**Amuc_1025 (Disulfide bond chaperones of the HSP33 family-like protein), Akkermansia muciniphila [B2UQW6]**

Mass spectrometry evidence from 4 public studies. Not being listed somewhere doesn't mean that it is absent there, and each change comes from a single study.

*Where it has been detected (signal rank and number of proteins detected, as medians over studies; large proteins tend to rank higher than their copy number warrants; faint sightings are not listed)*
• cultured cells	rank 220 of 950 (2 studies, 92 to 350)
• feces (Mus musculus with Bacteroides caecimuris with Akkermansia muciniphila)	rank 2700 of 3900 (1 study)

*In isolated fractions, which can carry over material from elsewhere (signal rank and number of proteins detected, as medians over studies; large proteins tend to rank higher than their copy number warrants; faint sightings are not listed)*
• cultured cells, EV-free supernatant	rank 170 of 1000 (1 study)

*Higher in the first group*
• feces of gnotobiotic mice colonized with Bacteroides caecimuris | added Akkermansia muciniphila vs Bacteroides caecimuris alone, in Hsp60-deleted mice | quantified only in Hsp60 deletion, +Akkermansia (n=6)

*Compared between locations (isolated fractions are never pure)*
• secreted fractions of Akkermansia muciniphila culture medium | extracellular vesicles vs EV-free supernatant | 85-fold lower (n=3)